**greA (Transcription elongation factor GreA) in Yersinia pestis**

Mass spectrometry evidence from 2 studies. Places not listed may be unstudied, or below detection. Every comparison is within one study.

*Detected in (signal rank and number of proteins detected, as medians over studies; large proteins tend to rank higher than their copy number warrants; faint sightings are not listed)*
flea proventriculus (Yersinia pestis with Xenopsylla cheopis) — #660 of 1300 (1 study)
cultured cells — #990 of 1600 (1 study)

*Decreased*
hdfR deletion vs wild type, grown at 37 °C, in Yersinia pestis KIM10+ grown in LB broth at 37 °C to mid-exponential phase: 3.1-fold (n=5)